== Primary metabolites in blood plasma of healthy adult humans ==

Blood plasma was collected and flash-frozen from healthy adults who served as frequency-matched controls in a case-control study of myalgic encephalomyelitis/chronic fatigue syndrome (ME/CFS). Small polar primary metabolites such as sugars, amino acids, organic acids and free fatty acids were measured by untargeted gas chromatography time-of-flight mass spectrometry after chemical derivatization.

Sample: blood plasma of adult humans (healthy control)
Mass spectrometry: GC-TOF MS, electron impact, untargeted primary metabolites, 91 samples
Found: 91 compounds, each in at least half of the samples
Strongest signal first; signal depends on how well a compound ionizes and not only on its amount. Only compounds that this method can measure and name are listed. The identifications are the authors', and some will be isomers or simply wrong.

rank	name
1	Urea
2	Glucose
3	Lactic acid
4	Pyroglutamic acid
5	Glycerol
6	Palmitic acid
7	Valine
8	Leucine
9	Alanine
10	Glycine
11	Phosphate
12	Tyrosine
13	Isoleucine
14	Serine
15	Citric acid
16	2-Hydroxybutyric acid
17	Uric acid
18	Glutamine
19	Pelargonic acid
20	Oxalic acid
21	3-Hydroxybutyric acid
22	Mannose
23	Phenylalanine
24	Ornithine
25	Tryptophan
26	myo-Inositol
27	2-Ketoisocaproic acid
28	Benzoic acid
29	Lysine
30	Threonine
31	Pyruvic acid
32	Pentadecanoic acid
33	Nicotinic acid
34	Fumaric acid
35	Glyceric acid
36	Proline
37	Glutamic acid
38	Creatinine
39	Lauric acid
40	Threonic acid
41	Creatine
42	2-Aminobutyric acid
43	Glycolic acid
44	Caprylic acid
45	Pyrrole-2-carboxylic acid
46	Heptadecanoic acid
47	Arachidic acid
48	Citrulline
49	Erythritol
50	2-Hydroxyvaleric acid
51	2-Deoxytetronic acid
52	Lyxitol
53	Tagatose
54	Behenic acid
55	Pseudouridine
56	Glucose 1-phosphate
57	Aminomalonic acid
58	Myristic acid
59	Adipic acid
60	Indole-3-acetic acid
61	N-Acetylornithine
62	Methionine
63	4-Hydroxybutyric acid
64	Succinic acid
65	N-Acetylputrescine
66	Indole-3-lactic acid
67	Ribose
68	Isothreonic acid
69	Indole-3-propionic acid
70	Mannitol
71	Capric acid
72	Fructose
73	Salicylic acid
74	2-Oxoglutaric acid
75	Levoglucosan
76	trans-4-Hydroxyproline
77	Threitol
78	beta-Alanine
79	Linoleic acid
80	Maltose
81	Malic acid
82	Quinic acid
83	Glucuronic acid
84	Glycerol 3-phosphate
85	Ribonic acid
86	Gluconic acid
87	Maleic acid
88	1,2,4-Benzenetriol
89	Palmitoleic acid
90	Sucrose
91	Glutaric acid

Urea, glucose and lactic acid lead the list, and valine, leucine, alanine and glycine are the highest-ranked amino acids, as expected for circulating plasma. Pyroglutamic acid ranks high partly because glutamine and glutamate cyclize to it during derivatization, so its level overstates the free compound in blood. Diet- and microbe-derived compounds such as indole-3-propionic acid, quinic acid and salicylic acid also appear and can vary widely between people.